Gallus gallus Bromodomain and PHD finger containing 1 (BRPF1)

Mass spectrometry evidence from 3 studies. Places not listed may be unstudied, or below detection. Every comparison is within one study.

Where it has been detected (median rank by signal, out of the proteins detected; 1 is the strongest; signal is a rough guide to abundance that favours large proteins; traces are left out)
  bursa of Fabricius (Gallus gallus with Reticuloendotheliosis virus)  #2900 of 5600 (1 study)
  DT40 cells  #3500 of 6100 (1 study)

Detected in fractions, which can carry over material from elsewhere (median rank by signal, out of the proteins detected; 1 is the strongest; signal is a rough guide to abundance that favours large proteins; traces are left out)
  DT40 cells, chromatin  #1200 of 4200 (1 study)